# Proteins of wild-type C57BL/6N mouse liver [1-472 of 1889]

Livers were taken from adult wild-type C57BL/6N mice of both sexes at the end of a standardized phenotyping pipeline, at about 16 weeks of age. These animals were the controls for two knockout lines, lacking Lat or Mx2, kept under the same housing and chow diet. Whole-tissue proteins were solubilized in detergent buffer, digested with trypsin and measured by label-free nanoLC-MS/MS.

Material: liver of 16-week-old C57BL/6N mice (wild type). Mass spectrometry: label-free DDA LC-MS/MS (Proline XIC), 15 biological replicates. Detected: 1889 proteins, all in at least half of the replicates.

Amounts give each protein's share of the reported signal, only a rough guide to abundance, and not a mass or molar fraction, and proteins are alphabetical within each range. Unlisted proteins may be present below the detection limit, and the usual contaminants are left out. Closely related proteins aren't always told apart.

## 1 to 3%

| gene name | description |
| --- | --- |
| Acaa2 | 3-ketoacyl-CoA thiolase, mitochondrial |
| Adh1 | Alcohol dehydrogenase 1 |
| Ahcy | Adenosylhomocysteinase |
| Alb | Albumin |
| Aldob | Fructose-bisphosphate aldolase B |
| Ass1 | Argininosuccinate synthase |
| Atp5f1a | ATP synthase F(1) complex subunit alpha, mitochondrial |
| Atp5f1b | ATP synthase F(1) complex catalytic subunit beta, mitochondrial |
| Bhmt | Betaine--homocysteine S-methyltransferase 1 |
| Ca3 | Carbonic anhydrase 3 |
| Cps1 | Carbamoyl-phosphate synthase [ammonia], mitochondrial |
| Eef1a1 | Elongation factor 1-alpha 1 |
| Fabp1 | Fatty acid-binding protein, liver |
| Hba | Hemoglobin subunit alpha |
| Hbb-b1 | Hemoglobin subunit beta-1 |

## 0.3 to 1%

| gene | protein |
| --- | --- |
| Acat1 | Acetyl-CoA acetyltransferase, mitochondrial |
| Acox1 | Peroxisomal acyl-coenzyme A oxidase 1 |
| Acsl1 | Long-chain-fatty-acid--CoA ligase 1 |
| Adk | Adenosine kinase |
| Akr1c6 | Estradiol 17 beta-dehydrogenase 5 |
| Aldh1a1 | Aldehyde dehydrogenase 1A1 |
| Aldh1l1 | Cytosolic 10-formyltetrahydrofolate dehydrogenase |
| Aldh2 | Aldehyde dehydrogenase, mitochondrial |
| Arg1 | Arginase-1 |
| Asl | Argininosuccinate lyase |
| Cat | Catalase |
| Eno1 | Alpha-enolase |
| Etfa | Electron transfer flavoprotein subunit alpha, mitochondrial |
| Etfb | Electron transfer flavoprotein subunit beta |
| Fah | Fumarylacetoacetase |
| Fasn | Fatty acid synthase |
| Fbp1 | Fructose-1,6-bisphosphatase 1 |
| Gapdh | Glyceraldehyde-3-phosphate dehydrogenase |
| Glud1 | Glutamate dehydrogenase 1, mitochondrial |
| Glul | Glutamine synthetase |
| Gnmt | Glycine N-methyltransferase |
| Got2 | Aspartate aminotransferase, mitochondrial |
| Gsta3 | Glutathione S-transferase A3 |
| Gstm1 | Glutathione S-transferase Mu 1 |
| Gstp1 | Glutathione S-transferase P 1 |
| Gstz1 | Maleylacetoacetate isomerase |
| H4c1 | Histone H4 |
| Hadha | Trifunctional enzyme subunit alpha, mitochondrial |
| Hmgcs2 | Hydroxymethylglutaryl-CoA synthase, mitochondrial |
| Hpd | 4-hydroxyphenylpyruvate dioxygenase |
| Hspa5 | Endoplasmic reticulum chaperone BiP |
| Hspa8 | Heat shock cognate 71 kDa protein |
| Hspd1 | 60 kDa heat shock protein, mitochondrial |
| Idh1 | Isocitrate dehydrogenase [NADP] cytoplasmic |
| Krt8 | Keratin, type II cytoskeletal 8 |
| Ldha | L-lactate dehydrogenase A chain |
| Mat1a | S-adenosylmethionine synthase isoform type-1 |
| Mdh1 | Malate dehydrogenase, cytoplasmic |
| Mdh2 | Malate dehydrogenase, mitochondrial |
| Mgst1 | Microsomal glutathione S-transferase 1 |
| Otc | Ornithine transcarbamylase, mitochondrial |
| P4hb | Protein disulfide-isomerase |
| Pah | Phenylalanine-4-hydroxylase |
| Pgk1 | Phosphoglycerate kinase 1 |
| Prdx1 | Peroxiredoxin-1 |
| Prdx6 | Peroxiredoxin-6 |
| Pygl | Glycogen phosphorylase, liver form |
| Rgn | Regucalcin |
| Rida | 2-iminobutanoate/2-iminopropanoate deaminase |
| Scp2 | Sterol carrier protein 2 |
| Sod1 | Superoxide dismutase [Cu-Zn] |
| Sord | Sorbitol dehydrogenase |
| Tkfc | Triokinase/FMN cyclase |
| Uox | Uricase |

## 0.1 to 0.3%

| gene | description |
| --- | --- |
| Aadac | Arylacetamide deacetylase |
| Abcd3 | ATP-binding cassette sub-family D member 3 |
| Acadl | Long-chain specific acyl-CoA dehydrogenase, mitochondrial |
| Acadm | Medium-chain specific acyl-CoA dehydrogenase, mitochondrial |
| Acads | Short-chain specific acyl-CoA dehydrogenase, mitochondrial |
| Acadvl | Very long-chain specific acyl-CoA dehydrogenase, mitochondrial |
| Acat2 | Acetyl-CoA acetyltransferase, cytosolic |
| Acly | ATP-citrate synthase |
| Aco1 | Cytoplasmic aconitate hydratase |
| Aco2 | Aconitate hydratase, mitochondrial |
| Acsf2 | Medium-chain acyl-CoA ligase ACSF2, mitochondrial |
| Acsl5 | Long-chain-fatty-acid--CoA ligase 5 |
| Acsm1 | Acyl-coenzyme A synthetase ACSM1, mitochondrial |
| Adh5 | Alcohol dehydrogenase class-3 |
| Akr1a1 | Aldo-keto reductase family 1 member A1 |
| Akr1d1 | Aldo-keto reductase family 1 member D1 |
| Aldh4a1 | Delta-1-pyrroline-5-carboxylate dehydrogenase, mitochondrial |
| Aldh6a1 | Methylmalonate-semialdehyde/malonate-semialdehyde dehydrogenase [acylating], mitochondrial |
| Aldh7a1 | Alpha-aminoadipic semialdehyde dehydrogenase |
| Aldh8a1 | 2-aminomuconic semialdehyde dehydrogenase |
| Aldh9a1 | 4-trimethylaminobutyraldehyde dehydrogenase |
| Anxa6 | Annexin A6 |
| Atp5f1c | ATP synthase F(1) complex subunit gamma, mitochondrial |
| Atp5pb | ATP synthase peripheral stalk subunit b, mitochondrial |
| Atp5po | ATP synthase peripheral stalk subunit OSCP, mitochondrial |
| Bdh1 | D-beta-hydroxybutyrate dehydrogenase, mitochondrial |
| Bphl | Serine hydrolase BPHL |
| Calr | Calreticulin |
| Ces1d | Carboxylesterase 1D |
| Ces1f | Carboxylesterase 1F |
| Ces3a | Carboxylesterase 3A |
| Comt | Catechol O-methyltransferase |
| Cs | Citrate synthase, mitochondrial |
| Csad | Cysteine sulfinic acid decarboxylase |
| Cth | Cystathionine gamma-lyase |
| Cyb5a | Cytochrome b5 |
| Cyb5r3 | NADH-cytochrome b5 reductase 3 |
| Cyp1a2 | Cytochrome P450 1A2 |
| Cyp27a1 | Sterol 26-hydroxylase, mitochondrial |
| Cyp2c29 | Cytochrome P450 2C29 |
| Cyp2c40 | Cytochrome P450 2C40 |
| Cyp2d26 | Cytochrome P450 2D26 |
| Cyp2e1 | Cytochrome P450 2E1 |
| Cyp2f2 | Cytochrome P450 2F2 |
| Ddt | D-dopachrome decarboxylase |
| Decr1 | 2,4-dienoyl-CoA reductase [(3E)-enoyl-CoA-producing], mitochondrial |
| Dmgdh | Dimethylglycine dehydrogenase, mitochondrial |
| Dpys | Dihydropyrimidinase |
| Echs1 | Enoyl-CoA hydratase, mitochondrial |
| Eci1 | Enoyl-CoA delta isomerase 1, mitochondrial |
| Eef1g | Elongation factor 1-gamma |
| Eef2 | Elongation factor 2 |
| Ehhadh | Peroxisomal bifunctional enzyme |
| Ephx1 | Epoxide hydrolase 1 |
| Ephx2 | Bifunctional epoxide hydrolase 2 |
| Esd | S-formylglutathione hydrolase |
| Etfdh | Electron transfer flavoprotein-ubiquinone oxidoreductase, mitochondrial |
| Fh | Fumarate hydratase, mitochondrial |
| Fmo5 | Flavin-containing monooxygenase 5 |
| Ftcd | Formimidoyltransferase-cyclodeaminase |
| Ftl1 | Ferritin light chain 1 |
| Gcdh | Glutaryl-CoA dehydrogenase, mitochondrial |
| Glo1 | Lactoylglutathione lyase |
| Glyat | Glycine N-acyltransferase |
| Got1 | Aspartate aminotransferase, cytoplasmic |
| Gpd1 | Glycerol-3-phosphate dehydrogenase [NAD(+)], cytoplasmic |
| Gpx1 | Glutathione peroxidase 1 |
| Grhpr | Glyoxylate reductase/hydroxypyruvate reductase |
| Gstt1 | Glutathione S-transferase theta-1 |
| Gulo | L-gulonolactone oxidase |
| H2bc14 | Histone H2B type 1-M |
| Haao | 3-hydroxyanthranilate 3,4-dioxygenase |
| Hacl1 | 2-hydroxyacyl-CoA lyase 1 |
| Hadh | Hydroxyacyl-coenzyme A dehydrogenase, mitochondrial |
| Hadhb | Trifunctional enzyme subunit beta, mitochondrial |
| Hal | Histidine ammonia-lyase |
| Hgd | Homogentisate 1,2-dioxygenase |
| Hsd11b1 | 11-beta-hydroxysteroid dehydrogenase 1 |
| Hsd17b4 | Peroxisomal multifunctional enzyme type 2 |
| Hsp90ab1 | Heat shock protein HSP 90-beta |
| Hsp90b1 | Endoplasmin |
| Hspa9 | Stress-70 protein, mitochondrial |
| Hspe1 | 10 kDa heat shock protein, mitochondrial |
| Idh2 | Isocitrate dehydrogenase [NADP], mitochondrial |
| Inmt | Indolethylamine N-methyltransferase |
| Khk | Ketohexokinase |
| Krt18 | Keratin, type I cytoskeletal 18 |
| Lap3 | Cytosol aminopeptidase |
| Maob | Amine oxidase [flavin-containing] B |
| Me1 | NADP-dependent malic enzyme |
| Mtarc2 | Mitochondrial amidoxime reducing component 2 |
| Mtco2 | Cytochrome c oxidase subunit 2 |
| Mthfd1 | C-1-tetrahydrofolate synthase, cytoplasmic |
| Mttp | Microsomal triglyceride transfer protein large subunit |
| Nme2 | Nucleoside diphosphate kinase B |
| Pc | Pyruvate carboxylase, mitochondrial |
| Pdia3 | Protein disulfide-isomerase A3 |
| Pfn1 | Profilin-1 |
| Pgam1 | Phosphoglycerate mutase 1 |
| Pgm1 | Phosphoglucomutase-1 |
| Phb1 | Prohibitin 1 |
| Phb2 | Prohibitin-2 |
| Pklr | Pyruvate kinase PKLR |
| Ppa1 | Inorganic pyrophosphatase |
| Ppia | Peptidyl-prolyl cis-trans isomerase A |
| Ppib | Peptidyl-prolyl cis-trans isomerase B |
| Prdx5 | Peroxiredoxin-5, mitochondrial |
| Qdpr | Dihydropteridine reductase |
| Rack1 | Small ribosomal subunit protein RACK1 |
| Rdh7 | Retinol dehydrogenase 7 |
| Rpl4 | Large ribosomal subunit protein uL4 |
| Rps2 | Small ribosomal subunit protein uS5 |
| Rps27a | Ubiquitin-ribosomal protein eS31 fusion protein |
| Rps3 | Small ribosomal subunit protein uS3 |
| Rps4x | Small ribosomal subunit protein eS4 |
| Rps9 | Small ribosomal subunit protein uS4 |
| Rpsa | Small ribosomal subunit protein uS2 |
| Sardh | Sarcosine dehydrogenase, mitochondrial |
| Sdha | Succinate dehydrogenase [ubiquinone] flavoprotein subunit, mitochondrial |
| Sec14l2 | SEC14-like protein 2 |
| Shmt1 | Serine hydroxymethyltransferase, cytosolic |
| Shmt2 | Serine hydroxymethyltransferase, mitochondrial |
| Slc25a13 | Electrogenic aspartate/glutamate antiporter SLC25A13, mitochondrial |
| Slc25a5 | ADP/ATP translocase 2 |
| Slc27a2 | Long-chain fatty acid transport protein 2 |
| Sod2 | Superoxide dismutase [Mn], mitochondrial |
| Suclg1 | Succinate--CoA ligase [ADP/GDP-forming] subunit alpha, mitochondrial |
| Tf | Serotransferrin |
| Tkt | Transketolase |
| Tpi1 | Triosephosphate isomerase |
| Tst | Thiosulfate sulfurtransferase |
| Ugp2 | UTP--glucose-1-phosphate uridylyltransferase |
| Ugt1a1 | UDP-glucuronosyltransferase 1A1 |
| Ugt2a3 | UDP-glucuronosyltransferase 2A3 |
| Ugt2b17 | UDP-glucuronosyltransferase 2B17 |
| Uqcrc1 | Cytochrome b-c1 complex subunit 1, mitochondrial |
| Uqcrc2 | Cytochrome b-c1 complex subunit 2, mitochondrial |
| Uroc1 | Urocanate hydratase |

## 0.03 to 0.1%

| gene | protein name |
| --- | --- |
| Aass | Alpha-aminoadipic semialdehyde synthase, mitochondrial |
| Abat | 4-aminobutyrate aminotransferase, mitochondrial |
| Abhd14b | Putative protein-lysine deacylase ABHD14B |
| Acaa1b | 3-ketoacyl-CoA thiolase B, peroxisomal |
| Acad11 | Acyl-CoA dehydrogenase family member 11 |
| Acox2 | Peroxisomal acyl-coenzyme A oxidase 2 |
| Acss2 | Acetyl-coenzyme A synthetase, cytoplasmic |
| Actc1 | Actin, alpha cardiac muscle 1 |
| Actn4 | Alpha-actinin-4 |
| Agmat | Guanidino acid hydrolase, mitochondrial |
| Agxt | Alanine--glyoxylate aminotransferase |
| Agxt2 | Alanine--glyoxylate aminotransferase 2, mitochondrial |
| Aifm1 | Apoptosis-inducing factor 1, mitochondrial |
| Ak2 | Adenylate kinase 2, mitochondrial |
| Ak3 | GTP:AMP phosphotransferase AK3, mitochondrial |
| Akr1c13 | Aldo-keto reductase family 1 member C13 |
| Akr7a2 | Aflatoxin B1 aldehyde reductase member 2 |
| Alad | Delta-aminolevulinic acid dehydratase |
| Aldh1a7 | Aldehyde dehydrogenase, cytosolic 1 |
| Aldh1b1 | Aldehyde dehydrogenase X, mitochondrial |
| Aldh3a2 | Aldehyde dehydrogenase family 3 member A2 |
| Aldh5a1 | Succinate-semialdehyde dehydrogenase, mitochondrial |
| Amdhd1 | Probable imidazolonepropionase |
| Anxa5 | Annexin A5 |
| Apoa1 | Apolipoprotein A-I |
| Apoe | Apolipoprotein E |
| Asgr1 | Asialoglycoprotein receptor 1 |
| Aspdh | Aspartate dehydrogenase domain-containing protein |
| Atp5me | ATP synthase F(0) complex subunit e, mitochondrial |
| Atp5mk | ATP synthase F(0) complex subunit k, mitochondrial |
| Atp5pd | ATP synthase peripheral stalk subunit d, mitochondrial |
| Baat | Bile acid-CoA:amino acid N-acyltransferase |
| Blvrb | Flavin reductase (NADPH) |
| C3 | Complement C3 |
| Ca2 | Carbonic anhydrase 2 |
| Canx | Calnexin |
| Cbr1 | Carbonyl reductase [NADPH] 1 |
| Cbs | Cystathionine beta-synthase |
| Cct2 | T-complex protein 1 subunit beta |
| Cct3 | T-complex protein 1 subunit gamma |
| Cct5 | T-complex protein 1 subunit epsilon |
| Cct7 | T-complex protein 1 subunit eta |
| Cct8 | T-complex protein 1 subunit theta |
| Ces1 | Liver carboxylesterase 1 |
| Ces2a | Pyrethroid hydrolase Ces2a |
| Ces3b | Carboxylesterase 3B |
| Cfl1 | Cofilin-1 |
| Chdh | Choline dehydrogenase, mitochondrial |
| Cisd1 | CDGSH iron-sulfur domain-containing protein 1 |
| Cisd3 | CDGSH iron-sulfur domain-containing protein 3, mitochondrial |
| Cltc | Clathrin heavy chain 1 |
| Cmbl | Carboxymethylenebutenolidase homolog |
| Cox4i1 | Cytochrome c oxidase subunit 4 isoform 1, mitochondrial |
| Cox5a | Cytochrome c oxidase subunit 5A, mitochondrial |
| Cox6c | Cytochrome c oxidase subunit 6C |
| Cpt1a | Carnitine O-palmitoyltransferase 1, liver isoform |
| Cpt2 | Carnitine O-palmitoyltransferase 2, mitochondrial |
| Cryz | Quinone oxidoreductase |
| Ctsd | Cathepsin D |
| Cyb5b | Cytochrome b5 type B |
| Cyc1 | Cytochrome c1, heme protein, mitochondrial |
| Cycs | Cytochrome c, somatic |
| Cyp2a12 | Cytochrome P450 2A12 |
| Cyp2c54 | Cytochrome P450 2C54 |
| Cyp2c70 | Cytochrome P450 2C70 |
| Cyp2d10 | Cytochrome P450 2D10 |
| Cyp2d9 | Cytochrome P450 2D9 |
| Dars1 | Aspartate--tRNA ligase, cytoplasmic |
| Dbi | Acyl-CoA-binding protein |
| Dbt | Lipoamide acyltransferase component of branched-chain alpha-keto acid dehydrogenase complex, mitochondrial |
| Dcxr | L-xylulose reductase |
| Ddost | Dolichyl-diphosphooligosaccharide--protein glycosyltransferase 48 kDa subunit |
| Decr2 | Peroxisomal 2,4-dienoyl-CoA reductase [(3E)-enoyl-CoA-producing] |
| Dhdh | Trans-1,2-dihydrobenzene-1,2-diol dehydrogenase |
| Dhrs1 | Dehydrogenase/reductase SDR family member 1 |
| Dhrs4 | Dehydrogenase/reductase SDR family member 4 |
| Dlat | Dihydrolipoyllysine-residue acetyltransferase component of pyruvate dehydrogenase complex, mitochondrial |
| Dld | Dihydrolipoyl dehydrogenase, mitochondrial |
| Dlst | Dihydrolipoyllysine-residue succinyltransferase component of 2-oxoglutarate dehydrogenase complex, mitochondrial |
| Eef1d | Elongation factor 1-delta |
| Eif4a1 | Eukaryotic initiation factor 4A-I |
| Eif5a | Eukaryotic translation initiation factor 5A-1 |
| Fabp5 | Fatty acid-binding protein 5 |
| Fdps | Farnesyl pyrophosphate synthase |
| Fgg | Fibrinogen gamma chain |
| Fmo1 | Flavin-containing monooxygenase 1 |
| Fmo3 | Flavin-containing monooxygenase 3 |
| Fth1 | Ferritin heavy chain |
| Gatd3 | Glutamine amidotransferase-like class 1 domain-containing protein 3, mitochondrial |
| Gbe1 | 1,4-alpha-glucan-branching enzyme |
| Gclc | Glutamate--cysteine ligase catalytic subunit |
| Gdi2 | Rab GDP dissociation inhibitor beta |
| Gk | Glycerol kinase |
| Gls2 | Glutaminase liver isoform, mitochondrial |
| Gm4952 | Glycine N-acyltransferase-like protein |
| Gpi | Glucose-6-phosphate isomerase |
| Gpt | Alanine aminotransferase 1 |
| Gstk1 | Glutathione S-transferase kappa 1 |
| Gstm2 | Glutathione S-transferase Mu 2 |
| Gsto1 | Glutathione S-transferase omega-1 |
| Gstt3 | Glutathione S-transferase theta-3 |
| Gys2 | Glycogen [starch] synthase, liver |
| H1-0 | Histone H1.0 |
| H2ac20 | Histone H2A type 2-C |
| Hagh | Hydroxyacylglutathione hydrolase, mitochondrial |
| Hdlbp | Vigilin |
| Hebp1 | Heme-binding protein 1 |
| Hibadh | 3-hydroxyisobutyrate dehydrogenase, mitochondrial |
| Hibch | 3-hydroxyisobutyryl-CoA hydrolase, mitochondrial |
| Hint1 | Adenosine 5'-monophosphoramidase HINT1 |
| Hmgcl | Hydroxymethylglutaryl-CoA lyase, mitochondrial |
| Hnrnpa2b1 | Heterogeneous nuclear ribonucleoproteins A2/B1 |
| Hnrnpa3 | Heterogeneous nuclear ribonucleoprotein A3 |
| Hnrnpk | Heterogeneous nuclear ribonucleoprotein K |
| Hoga1 | 4-hydroxy-2-oxoglutarate aldolase, mitochondrial |
| Hsd17b10 | 3-hydroxyacyl-CoA dehydrogenase type-2 |
| Hsd17b12 | Very-long-chain 3-oxoacyl-CoA reductase |
| Hsd17b13 | 17-beta-hydroxysteroid dehydrogenase 13 |
| Hsd17b2 | Estradiol 17-beta-dehydrogenase 2 |
| Hsp90aa1 | Heat shock protein HSP 90-alpha |
| Iqgap2 | Ras GTPase-activating-like protein IQGAP2 |
| Ivd | Isovaleryl-CoA dehydrogenase, mitochondrial |
| Keg1 | Glycine N-acyltransferase-like protein Keg1 |
| Kmo | Kynurenine 3-monooxygenase |
| Kyat3 | Kynurenine--oxoglutarate transaminase 3 |
| Kynu | Kynureninase |
| Lactb2 | Endoribonuclease LACTB2 |
| Lgals9 | Galectin-9 |
| Lman1 | Protein ERGIC-53 |
| Lrrc59 | Leucine-rich repeat-containing protein 59 |
| Mccc2 | Methylcrotonoyl-CoA carboxylase beta chain, mitochondrial |
| Mpc2 | Mitochondrial pyruvate carrier 2 |
| Mpst | 3-mercaptopyruvate sulfurtransferase |
| Msra | Mitochondrial peptide methionine sulfoxide reductase |
| Mtarc1 | Mitochondrial amidoxime-reducing component 1 |
| Mtch2 | Mitochondrial carrier homolog 2 |
| Mup2 | Major urinary protein 2 |
| Nadk2 | NAD kinase 2, mitochondrial |
| Ndrg2 | Protein NDRG2 |
| Ndufa4 | Cytochrome c oxidase subunit NDUFA4 |
| Ndufa9 | NADH dehydrogenase [ubiquinone] 1 alpha subcomplex subunit 9, mitochondrial |
| Ndufs1 | NADH-ubiquinone oxidoreductase 75 kDa subunit, mitochondrial |
| Ndufs2 | NADH dehydrogenase [ubiquinone] iron-sulfur protein 2, mitochondrial |
| Ndufv1 | NADH dehydrogenase [ubiquinone] flavoprotein 1, mitochondrial |
| Nipsnap1 | Protein NipSnap homolog 1 |
| Nit2 | Omega-amidase NIT2 |
| Nnt | NAD(P) transhydrogenase, mitochondrial |
| Nudt7 | Peroxisomal coenzyme A diphosphatase NUDT7 |
| Oat | Ornithine aminotransferase, mitochondrial |
| Pa2g4 | Proliferation-associated protein 2G4 |
| Pabpc1 | Polyadenylate-binding protein 1 |
| Papss2 | Bifunctional 3'-phosphoadenosine 5'-phosphosulfate synthase 2 |
| Park7 | Parkinson disease protein 7 homolog |
| Pbld1 | Phenazine biosynthesis-like domain-containing protein 1 |
| Pbld2 | Phenazine biosynthesis-like domain-containing protein 2 |
| Pcbd1 | Pterin-4-alpha-carbinolamine dehydratase |
| Pcca | Propionyl-CoA carboxylase alpha chain, mitochondrial |
| Pccb | Propionyl-CoA carboxylase beta chain, mitochondrial |
| Pck1 | Phosphoenolpyruvate carboxykinase, cytosolic [GTP] |
| Pcyt2 | Ethanolamine-phosphate cytidylyltransferase |
| Pdha1 | Pyruvate dehydrogenase E1 component subunit alpha, somatic form, mitochondrial |
| Pdhb | Pyruvate dehydrogenase E1 component subunit beta, mitochondrial |
| Pdia4 | Protein disulfide-isomerase A4 |
| Pdia6 | Protein disulfide-isomerase A6 |
| Pebp1 | Phosphatidylethanolamine-binding protein 1 |
| Pecr | Peroxisomal trans-2-enoyl-CoA reductase |
| Pgd | 6-phosphogluconate dehydrogenase, decarboxylating |
| Pgrmc1 | Membrane-associated progesterone receptor component 1 |
| Pipox | Peroxisomal sarcosine oxidase |
| Pnp | Purine nucleoside phosphorylase |
| Pon1 | Serum paraoxonase/arylesterase 1 |
| Por | NADPH--cytochrome P450 reductase |
| Prdx2 | Peroxiredoxin-2 |
| Prdx3 | Thioredoxin-dependent peroxide reductase, mitochondrial |
| Prodh | Proline dehydrogenase 1, mitochondrial |
| Psma1 | Proteasome subunit alpha type-1 |
| Psma6 | Proteasome subunit alpha type-6 |
| Psmd11 | 26S proteasome non-ATPase regulatory subunit 11 |
| Psme1 | Proteasome activator complex subunit 1 |
| Pzp | Pregnancy zone protein |
| Q91V76 | Ester hydrolase C11orf54 homolog |
| Qprt | Nicotinate-nucleotide pyrophosphorylase [carboxylating] |
| Rnh1 | Ribonuclease inhibitor |
| Rpl10 | Large ribosomal subunit protein uL16 |
| Rpl10a | Large ribosomal subunit protein uL1 |
| Rpl11 | Large ribosomal subunit protein uL5 |
| Rpl12 | Large ribosomal subunit protein uL11 |
| Rpl13 | Large ribosomal subunit protein eL13 |
| Rpl13a | Large ribosomal subunit protein uL13 |
| Rpl14 | Large ribosomal subunit protein eL14 |
| Rpl15 | Large ribosomal subunit protein eL15 |
| Rpl17 | Large ribosomal subunit protein uL22 |
| Rpl18 | Large ribosomal subunit protein eL18 |
| Rpl18a | Large ribosomal subunit protein eL20 |
| Rpl21 | Large ribosomal subunit protein eL21 |
| Rpl22 | Large ribosomal subunit protein eL22 |
| Rpl23 | Large ribosomal subunit protein uL14 |
| Rpl23a | Large ribosomal subunit protein uL23 |
| Rpl24 | Large ribosomal subunit protein eL24 |
| Rpl26 | Large ribosomal subunit protein uL24 |
| Rpl27 | Large ribosomal subunit protein eL27 |
| Rpl27a | Large ribosomal subunit protein uL15 |
| Rpl28 | Large ribosomal subunit protein eL28 |
| Rpl3 | Large ribosomal subunit protein uL3 |
| Rpl30 | Large ribosomal subunit protein eL30 |
| Rpl31 | Large ribosomal subunit protein eL31 |
| Rpl5 | Large ribosomal subunit protein uL18 |
| Rpl6 | Large ribosomal subunit protein eL6 |
| Rpl7 | Large ribosomal subunit protein uL30 |
| Rpl7a | Large ribosomal subunit protein eL8 |
| Rpl8 | Large ribosomal subunit protein uL2 |
| Rpl9 | Large ribosomal subunit protein uL6 |
| Rplp0 | Large ribosomal subunit protein uL10 |
| Rpn1 | Dolichyl-diphosphooligosaccharide--protein glycosyltransferase subunit 1 |
| Rpn2 | Dolichyl-diphosphooligosaccharide--protein glycosyltransferase subunit 2 |
| Rps11 | Small ribosomal subunit protein uS17 |
| Rps12 | Small ribosomal subunit protein eS12 |
| Rps13 | Small ribosomal subunit protein uS15 |
| Rps14 | Small ribosomal subunit protein uS11 |
| Rps15a | Small ribosomal subunit protein uS8 |
| Rps16 | Small ribosomal subunit protein uS9 |
| Rps18 | Small ribosomal subunit protein uS13 |
| Rps19 | Small ribosomal subunit protein eS19 |
| Rps20 | Small ribosomal subunit protein uS10 |
| Rps25 | Small ribosomal subunit protein eS25 |
| Rps3a | Small ribosomal subunit protein eS1 |
| Rps7 | Small ribosomal subunit protein eS7 |
| Rps8 | Small ribosomal subunit protein eS8 |
| Rrbp1 | Ribosome-binding protein 1 |
| Sar1b | Small COPII coat GTPase SAR1B |
| Sdhb | Succinate dehydrogenase [ubiquinone] iron-sulfur subunit, mitochondrial |
| Sds | L-serine dehydratase/L-threonine deaminase |
| Sec14l4 | SEC14-like protein 4 |
| Sec61a1 | Protein transport protein Sec61 subunit alpha isoform 1 |
| Serpina3k | Serine protease inhibitor A3K |
| Slc25a1 | Tricarboxylate transport protein, mitochondrial |
| Slc25a11 | Mitochondrial 2-oxoglutarate/malate carrier protein |
| Slc25a15 | Mitochondrial ornithine transporter 1 |
| Slc25a20 | Mitochondrial carnitine/acylcarnitine carrier protein |
| Slc25a3 | Solute carrier family 25 member 3 |
| Slc27a5 | Long-chain fatty acid transport protein 5 |
| Snd1 | Staphylococcal nuclease domain-containing protein 1 |
| Spr | Sepiapterin reductase |
| Stard10 | START domain-containing protein 10 |
| Sucla2 | Succinate--CoA ligase [ADP-forming] subunit beta, mitochondrial |
| Suclg2 | Succinate--CoA ligase [GDP-forming] subunit beta, mitochondrial |
| Sult1a1 | Sulfotransferase 1A1 |
| Suox | Sulfite oxidase, mitochondrial |
| Taldo1 | Transaldolase |
| Tcp1 | T-complex protein 1 subunit alpha |
| Tgm2 | Protein-glutamine gamma-glutamyltransferase 2 |
| Tmt1b | Thiol S-methyltransferase TMT1B |
| Trap1 | Heat shock protein 75 kDa, mitochondrial |
| Tufm | Elongation factor Tu, mitochondrial |
| Txn | Thioredoxin |
| Uba1 | Ubiquitin-like modifier-activating enzyme 1 |
| Ugdh | UDP-glucose 6-dehydrogenase |
| Ugt3a2 | UDP-glucuronosyltransferase 3A2 |
| Uqcrfs1 | Cytochrome b-c1 complex subunit Rieske, mitochondrial |
| Urah | 5-hydroxyisourate hydrolase |
| Vcp | Transitional endoplasmic reticulum ATPase |
| Vdac1 | Non-selective voltage-gated ion channel VDAC1 |
| Vdac2 | Non-selective voltage-gated ion channel VDAC2 |
| Ywhae | 14-3-3 protein epsilon |
| Ywhaz | 14-3-3 protein zeta/delta |

The urea cycle dominates the top of the list: carbamoyl-phosphate synthase 1 leads, with argininosuccinate synthase, arginase-1, ornithine transcarbamylase and argininosuccinate lyase also among the most abundant proteins. Other hepatocyte hallmarks rank high as well, including albumin, liver fatty acid-binding protein, aldolase B, betaine-homocysteine methyltransferase and alcohol dehydrogenase 1. Hemoglobin subunits come from blood retained in this highly perfused organ.